Rattus norvegicus AABR07025010.1 (glyceraldehyde-3-phosphate dehydrogenase (phosphorylating))

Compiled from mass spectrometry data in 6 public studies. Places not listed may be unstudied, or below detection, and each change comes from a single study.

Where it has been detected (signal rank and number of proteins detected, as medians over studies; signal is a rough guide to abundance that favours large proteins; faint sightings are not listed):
INS-1E cells | rank 7 of 10000 (1 study)
skeletal muscle | rank 27 of 3400 (1 study)
lung | rank 260 of 7600 (2 studies, 230 to 300)
frontal cortex | rank 690 of 4800 (1 study)
NR8383 cells | rank 940 of 6000 (1 study)

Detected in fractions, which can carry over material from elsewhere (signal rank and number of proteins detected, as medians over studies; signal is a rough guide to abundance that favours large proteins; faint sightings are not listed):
INS-1E cells, cytoplasm | rank 1 of 6800 (1 study)
liver, microsomes | rank 200 of 5400 (1 study)
INS-1E cells, membranes | rank 470 of 9300 (1 study)
INS-1E cells, nucleus | rank 820 of 9300 (1 study)

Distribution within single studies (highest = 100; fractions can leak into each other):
skeletal muscle 100, kidney 11, testis 4, lung 3
fractions of INS-1E cells: cytoplasm 100, whole 18, membranes 1, nucleus 1

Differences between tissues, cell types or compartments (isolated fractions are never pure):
cytoplasm vs total lysate, in Rattus norvegicus INS-1E cells: 4.2-fold higher (n=3)
membrane fraction vs total lysate, in Rattus norvegicus INS-1E cells: 33-fold lower (n=3)
nucleus vs total lysate, in Rattus norvegicus INS-1E cells: 35-fold lower (n=3)
lung vs kidney, in Rattus norvegicus: 4.2-fold lower (n=4)
leg muscle vs kidney, in Rattus norvegicus: 9.6-fold higher (n=4)
testis vs kidney, in Rattus norvegicus: 3.1-fold lower (n=4)